**Homo sapiens RPL29, Large ribosomal subunit protein eL29 (entries 1 to 259 of 1037)**

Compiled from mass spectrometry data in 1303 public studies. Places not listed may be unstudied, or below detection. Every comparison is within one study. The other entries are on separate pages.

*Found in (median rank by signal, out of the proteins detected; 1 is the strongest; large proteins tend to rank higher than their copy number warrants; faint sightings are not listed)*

Flp-In T-REx 293 cells — no. 38 of 8300 (1 study)
melanoma tumor — no. 23 of 2700 (1 study)
RCC4 cells — no. 53 of 6300 (1 study)
HEL cells — no. 64 of 5500 (1 study)
imBMEP-A cells — no. 52 of 3500 (1 study)
double-positive cells — no. 68 of 5800 (1 study)
hematopoietic stem cells — no. 54 of 3500 (1 study)
H460 cells — no. 52 of 3000 (1 study)
cardiac microtissue — no. 55 of 3300 (1 study)
neurons — no. 73 of 5800 (1 study)
LPS141 cells — no. 100 of 6600 (1 study)
A375R cells — no. 100 of 5600 (1 study)
pluripotent stem cells — no. 100 of 5600 (1 study)
SEM cells — no. 130 of 8100 (1 study)
SK-MEL-2 cells — no. 120 of 6600 (1 study)
HMy2.C1R cells — no. 130 of 7700 (1 study)
H1975 cells — no. 80 of 3000 (1 study)
BLM cells — no. 130 of 7700 (1 study)
SK-MEL-147 cells — no. 130 of 8000 (1 study)
EGI-1 cells — no. 120 of 5800 (1 study)
Huh7 xenograft tumor (Homo sapiens with Mus musculus) — no. 110 of 4400 (1 study)
LP-1 cells — no. 150 of 8100 (1 study)
Merkel cell carcinoma xenograft tumor (Homo sapiens with Mus musculus) — no. 180 of 11000 (1 study)
iPSC-derived midbrain progenitor cells — no. 140 of 6700 (1 study)
pelvis bone marrow — no. 130 of 5500 (1 study)
telencephalic organoids — no. 130 of 5900 (1 study)
OPM-2 cells — no. 160 of 8100 (1 study)
rectal cancer — no. 110 of 4000 (1 study)
Flp-In 293 cells — no. 170 of 7700 (1 study)
brain endothelial cells — no. 180 of 8500 (1 study)
blastocyst — no. 160 of 5800 (1 study)
NCI-H292 cells — no. 160 of 6000 (1 study)
esophagus — no. 120 of 3400 (3 studies, 120 to 1200)
testicular peritubular cells — no. 110 of 2600 (2 studies, 54 to 160)
kidney endothelial cells — no. 200 of 8500 (1 study)
prostate cancer organoids — no. 180 of 7100 (1 study)
OVCAR-8 cells — no. 170 of 6000 (3 studies, 140 to 3700)
SK-HEP-1 cells — no. 140 of 3600 (1 study)
lung endothelial cells — no. 220 of 8500 (1 study)
B cells — no. 130 of 2900 (3 studies, 78 to 1200)
endothelial colony forming cells — no. 220 of 8300 (1 study)
intermediate monocytes — no. 160 of 4100 (1 study)
blood outgrowth endothelial cells — no. 220 of 8300 (1 study)
MD55A3 cells — no. 220 of 7700 (1 study)
liver endothelial cells — no. 230 of 8400 (1 study)
HT-1080 cells — no. 180 of 5000 (5 studies, 97 to 1200)
A431 cells — no. 200 of 6200 (4 studies, 150 to 1100)
trophectoderm-like cells — no. 240 of 8600 (1 study)
neural progenitor cells — no. 210 of 6500 (4 studies, 150 to 880)
NCI-H2030 cells — no. 200 of 5600 (2 studies, 89 to 310)
CD4+ T cells — no. 230 of 7700 (3 studies, 170 to 410)
QBI-293 cells — no. 220 of 7000 (1 study)
HEK293 Flp-In cells — no. 250 of 8400 (1 study)
lymphoma cell lines — no. 260 of 9100 (1 study)
MEG-01 cells — no. 240 of 7300 (2 studies, 90 to 380)
TIG-3 cells — no. 230 of 6700 (1 study)
OVCAR-3 cells — no. 240 of 7300 (3 studies, 170 to 400)
HMEC-1 cells — no. 160 of 3300 (1 study)
nasal epithelium ALI culture (Homo sapiens with Severe acute respiratory syndrome coronavirus 2) — no. 180 of 4300 (1 study)
OV81.2 cells — no. 240 of 7200 (1 study)
brain organoids (Homo sapiens with Oropouche virus) — no. 210 of 5200 (1 study)
intrahepatic cholangiocarcinoma cell lines — no. 150 of 2700 (1 study)
alveolar type 2 epithelial cells — no. 150 of 2600 (1 study)
gingival epithelial cells — no. 100 of 1100 (1 study)
intervertebral disc (Homo sapiens with Mycobacterium tuberculosis) — no. 110 of 1400 (1 study)
AC16 cells — no. 240 of 6500 (2 studies, 86 to 400)
colon goblet cells — no. 250 of 6800 (1 study)
cardiac endothelial cells — no. 280 of 8400 (1 study)
nasal epithelium ALI culture — no. 200 of 4300 (1 study)
low-grade serous ovarian carcinoma cell lines — no. 230 of 5500 (1 study)
SK-MEL-239 cells — no. 210 of 4700 (1 study)
HUVEC — no. 250 of 6500 (5 studies, 170 to 960)
SNU-387 cells — no. 250 of 6300 (2 studies, 130 to 360)
oral squamous cell carcinoma — no. 210 of 4600 (1 study)
A2780 cells — no. 280 of 7600 (2 studies, 130 to 430)
tonsil — no. 200 of 3600 (2 studies, 130 to 270)
PEO1 cells — no. 260 of 6300 (1 study)
LS174T cells — no. 230 of 4700 (2 studies, 28 to 420)
luminal progenitor cells — no. 250 of 5800 (1 study)
HMC3 cells — no. 300 of 8100 (2 studies, 280 to 310)
SK-BR-3 cells — no. 220 of 4500 (2 studies, 160 to 280)
articular chondrocytes — no. 290 of 7200 (1 study)
PSN1 cells — no. 320 of 8900 (1 study)
colon — no. 220 of 4300 (7 studies, 68 to 1000)
metastatic pancreatic ductal adenocarcinoma tumor — no. 290 of 7000 (1 study)
amniotic fluid cells — no. 180 of 2700 (1 study)
hCMEC/D3 cells — no. 260 of 5500 (2 studies, 220 to 310)
H1299 cells — no. 310 of 7300 (3 studies, 300 to 420)
olfactory neuroepithelial cells — no. 200 of 2900 (1 study)
A549-ACE2 cells (Homo sapiens with Severe acute respiratory syndrome-related coronavirus) — no. 280 of 5700 (1 study)
medulloblastoma tumor — no. 340 of 8300 (1 study)
MV4-11 cells — no. 300 of 6300 (6 studies, 74 to 470)
spleen — no. 210 of 3200 (1 study)
Ramos cells — no. 300 of 6600 (3 studies, 260 to 1600)
MUTZ-3 cells — no. 250 of 4200 (1 study)
limbal epithelial stem cells — no. 240 of 4100 (1 study)
embryonic stem cells — no. 320 of 7100 (6 studies, 150 to 2000)
choroid plexus organoids — no. 310 of 6300 (1 study)
NCI-H660 cells — no. 380 of 9500 (1 study)
SK-OV-3 cells — no. 250 of 3900 (3 studies, 120 to 1400)
HEK293T cells (Homo sapiens with Human immunodeficiency virus 1) — no. 110 of 800 (1 study)
SUM159PT cells — no. 300 of 6000 (4 studies, 42 to 2400)
HEK293 cells — no. 300 of 5900 (46 studies, middle half 210 to 540)
A549 cells (Homo sapiens with Severe acute respiratory syndrome coronavirus 2) — no. 270 of 4500 (3 studies, 190 to 1100)
HaCaT cells (Homo sapiens with Human alphaherpesvirus 1) — no. 300 of 5800 (1 study)
induced hepatocytes — no. 310 of 5900 (1 study)
bronchial epithelial cells — no. 240 of 3700 (3 studies, 170 to 1200)
aortic endothelial cells — no. 320 of 6100 (2 studies, 200 to 440)
SNU-423 cells — no. 330 of 6600 (1 study)
colorectal adenoma — no. 300 of 5200 (2 studies, 90 to 500)
glioma stem cells — no. 340 of 7000 (3 studies, 320 to 1600)
ERα-CALUX cells — no. 280 of 4700 (1 study)
naive B cells — no. 240 of 3300 (2 studies, 120 to 360)
LX-2 cells — no. 360 of 7300 (2 studies, 160 to 550)
SCC61 cells — no. 240 of 3300 (1 study)
liver sinusoidal endothelial cells — no. 340 of 6800 (1 study)
B-ALL cells — no. 180 of 1800 (1 study)
head and neck squamous cell carcinoma tumor — no. 400 of 9200 (1 study)
SK-N-BE(2) cells — no. 340 of 6600 (2 studies, 58 to 620)
Panc 10.05 cells — no. 310 of 5500 (1 study)
JeKo-1 cells — no. 310 of 5500 (1 study)
CD8+ CAR-T cells — no. 340 of 6400 (1 study)
H9 embryonic stem cells — no. 280 of 4600 (1 study)
DU145 cells — no. 330 of 6200 (2 studies, 270 to 390)
KGN cells — no. 280 of 4100 (3 studies, 190 to 530)
cultured cancer cells — no. 400 of 8300 (1 study)
ovarian tumor — no. 390 of 8100 (2 studies, 180 to 600)
skeletal muscle myotubes — no. 260 of 3600 (1 study)
liver metastasis — no. 370 of 7000 (1 study)
AMO-1 cells — no. 280 of 3900 (2 studies, 220 to 330)
CD8+ T cell clones — no. 240 of 2800 (1 study)
THP-1 cells — no. 340 of 5900 (13 studies, middle half 270 to 510)
A375 cells — no. 340 of 5600 (14 studies, middle half 120 to 820)
HepG2 cells — no. 350 of 5800 (21 studies, middle half 130 to 1700)
GAMG cells — no. 390 of 7400 (1 study)
brainstem organoids — no. 250 of 3000 (1 study)
hESC-derived organoids — no. 390 of 7200 (1 study)
cytotrophoblast progenitor cells — no. 250 of 2900 (1 study)
cholangiocytes — no. 400 of 7500 (1 study)
OV231 cells — no. 390 of 7200 (1 study)
KM12 cells — no. 350 of 5500 (2 studies, 170 to 520)
Huh7 cells (Homo sapiens with Zika virus) — no. 200 of 1800 (1 study)
SKOV3-IP1 cells — no. 380 of 6300 (1 study)
H441 cells — no. 420 of 7600 (3 studies, 190 to 680)
skin organoid epidermis — no. 400 of 7100 (1 study)
gastric cancer cell lines — no. 410 of 7500 (1 study)
intestine — no. 230 of 2400 (2 studies, 110 to 360)
HAP1 cells — no. 400 of 7000 (12 studies, middle half 310 to 1700)
SD-1 cells — no. 360 of 5700 (1 study)
WM989-A6-G3 cells — no. 82 of 280 (1 study)
diffuse intrinsic pontine glioma cells — no. 250 of 2600 (1 study)
NCI-H1975 cells — no. 360 of 5500 (2 studies, 180 to 540)
T cells — no. 310 of 4000 (5 studies, 140 to 570)
transplanted colon organoids — no. 340 of 4700 (1 study)
myotubes — no. 250 of 2500 (3 studies, 89 to 560)
HEK293T cells — no. 330 of 4500 (41 studies, middle half 200 to 820)
KCNR cells — no. 460 of 8700 (1 study)
HUVEC-CS cells — no. 380 of 5900 (1 study)
BE(2)-C cells — no. 370 of 5400 (2 studies, 160 to 570)
lung adenocarcinoma cells — no. 370 of 5600 (3 studies, 270 to 540)
MOLM-13 cells — no. 430 of 7600 (2 studies, 250 to 620)
iPSC-derived dopaminergic neurons — no. 470 of 8800 (1 study)
pericytes (Homo sapiens with Severe acute respiratory syndrome coronavirus 2) — no. 400 of 6500 (1 study)
differentiated SH-SY5Y cells — no. 180 of 1300 (1 study)
Huh7 cells — no. 410 of 6500 (14 studies, middle half 180 to 680)
SK-MEL-28 cells — no. 420 of 7000 (2 studies, 260 to 580)
K562 cells — no. 400 of 6100 (21 studies, middle half 140 to 1300)
HEK293T cells (Homo sapiens with Human immunodeficiency virus 2) — no. 140 of 820 (1 study)
glioblastoma cells — no. 410 of 6400 (5 studies, 220 to 880)
SQ20B cells — no. 290 of 3200 (1 study)
NCI-H23 cells — no. 380 of 5400 (2 studies, 51 to 700)
SH-SY5Y cells — no. 430 of 7100 (15 studies, middle half 280 to 690)
Hep3B2.1-7 cells — no. 420 of 6600 (1 study)
A549-ACE2 cells (Homo sapiens with Severe acute respiratory syndrome coronavirus 2) — no. 390 of 5700 (3 studies, 370 to 2200)
pericytes (Homo sapiens with Human immunodeficiency virus 1 with Severe acute respiratory syndrome coronavirus 2) — no. 420 of 6500 (1 study)
H1792 cells — no. 280 of 2900 (1 study)
OCI-AML2 cells — no. 380 of 5200 (2 studies, 160 to 590)
umbilical vein endothelial cells — no. 330 of 4100 (6 studies, 190 to 850)
HT-29 cells — no. 440 of 7100 (6 studies, 170 to 1000)
LGG275 astrocytoma cells — no. 380 of 5300 (1 study)
MCF10A cells — no. 300 of 3300 (10 studies, middle half 200 to 390)
stratum corneum — no. 310 of 3500 (1 study)
THP-1 cells (Homo sapiens with Semliki Forest virus) — no. 370 of 4900 (1 study)
RKO cells — no. 380 of 5200 (9 studies, middle half 340 to 850)
Huh7 cells (Homo sapiens with Dengue virus) — no. 230 of 1800 (1 study)
A549-ACE2 cells — no. 400 of 5700 (3 studies, 220 to 2200)
LS180 cells — no. 550 of 11000 (1 study)
SK-N-BE(2)-C cells — no. 360 of 4700 (1 study)
JSQ-3 cells — no. 300 of 3300 (1 study)
monocytes — no. 300 of 3100 (2 studies, 190 to 400)
Jurkat cells — no. 410 of 5900 (18 studies, middle half 190 to 620)
BJ-5ta cells — no. 430 of 6400 (1 study)
esophageal epithelium — no. 270 of 2500 (1 study)
CD34+ hematopoietic stem/progenitor cells — no. 450 of 7000 (1 study)
LUHMES cells — no. 370 of 4700 (2 studies, 220 to 530)
ChiPS4 cells — no. 340 of 3900 (1 study)
RD cells — no. 480 of 7700 (2 studies, 250 to 710)
HK-2 cells — no. 370 of 4600 (2 studies, 350 to 390)
outer foreskin — no. 140 of 600 (1 study)
BT-474 cells — no. 500 of 8000 (2 studies, 400 to 590)
PLB-985 cells — no. 430 of 5900 (1 study)
U-937 cells — no. 400 of 4900 (7 studies, 80 to 1200)
CD4+ CAR-T cells — no. 410 of 5100 (1 study)
skin-derived mast cells — no. 370 of 4100 (1 study)
induced pluripotent stem cells — no. 450 of 6200 (17 studies, middle half 170 to 1000)
A1847 cells — no. 380 of 4400 (1 study)
LNCaP AI cells — no. 480 of 6700 (1 study)
melanoma — no. 500 of 7300 (3 studies, 200 to 2200)
vertebra bone marrow — no. 430 of 5400 (1 study)
endometrium — no. 370 of 4000 (1 study)
UT-7 cells — no. 450 of 5900 (1 study)
thyroid gland — no. 320 of 2800 (2 studies, 180 to 450)
IMR-32 cells — no. 340 of 3200 (1 study)
SK-N-SH cells (Homo sapiens with West Nile virus) — no. 340 of 3200 (1 study)
pancreas — no. 360 of 3600 (6 studies, 64 to 2400)
olfactory mucosa — no. 350 of 3300 (1 study)
MAST109 cells — no. 560 of 8700 (1 study)
bone marrow mesenchymal progenitor cells — no. 360 of 3500 (1 study)
SIG-M5 cells — no. 460 of 5800 (1 study)
EA.hy926 cells — no. 540 of 7900 (2 studies, 370 to 710)
22Rv1 cells — no. 430 of 5100 (8 studies, middle half 210 to 620)
tumor — no. 480 of 6200 (1 study)
OCI cells — no. 330 of 2900 (1 study)
SUP-T1 cells — no. 320 of 2700 (2 studies, 150 to 490)
MM6 cells — no. 470 of 5900 (1 study)
MDA-MB-435 cells — no. 280 of 2000 (1 study)
N/TERT keratinocytes — no. 430 of 4700 (1 study)
hTERT-BJ-5ta fibroblasts — no. 300 of 2300 (1 study)
SK-N-SH cells (Homo sapiens with Japanese encephalitis virus) — no. 360 of 3200 (1 study)
hTERT RPE-1 cells — no. 540 of 7100 (3 studies, 84 to 2000)
U-87 MG cells — no. 550 of 7400 (3 studies, 200 to 880)
monocyte-derived macrophages — no. 480 of 5700 (7 studies, 270 to 4300)
skin tumor — no. 520 of 6500 (1 study)
prostate — no. 440 of 4700 (2 studies, 420 to 460)
hepatic stellate cells — no. 520 of 6400 (1 study)
inner foreskin — no. 160 of 580 (1 study)
astrocytes — no. 460 of 4800 (2 studies, 100 to 810)
intervertebral disc — no. 250 of 1400 (1 study)
U1 cells (Homo sapiens with Human immunodeficiency virus 1) — no. 530 of 6400 (1 study)
T24 cells — no. 440 of 4400 (4 studies, 30 to 2400)
dermal fibroblasts — no. 490 of 5300 (10 studies, middle half 220 to 1200)
PL-21 cells — no. 510 of 5700 (1 study)
SK-N-SH cells — no. 380 of 3300 (1 study)
gingiva — no. 250 of 1400 (1 study)
MIA PaCa-2 cells — no. 480 of 5100 (13 studies, middle half 270 to 1000)
dermal interstitial fluid — no. 240 of 1300 (1 study)
articular cartilage — no. 420 of 3800 (2 studies, 380 to 460)
HCT116 cells — no. 500 of 5400 (32 studies, middle half 310 to 950)
HD-MB03 cells — no. 450 of 4300 (2 studies, 62 to 830)
colon organoids — no. 500 of 5400 (2 studies, 130 to 870)
iPSC-derived microglia — no. 550 of 6500 (3 studies, 440 to 1700)
jejunal enteroids — no. 560 of 6700 (1 study)
NT2 cells — no. 540 of 6100 (2 studies, 250 to 820)
patient-derived glioblastoma cells — no. 440 of 4100 (1 study)
SCC-25 cells — no. 400 of 3300 (1 study)
enteroids — no. 550 of 6300 (1 study)
iPSC-derived astrocytes — no. 580 of 6800 (4 studies, 74 to 1200)
HFFF2 cells (Homo sapiens with Human betaherpesvirus 5) — no. 580 of 6800 (1 study)
SW48 cells — no. 410 of 3400 (1 study)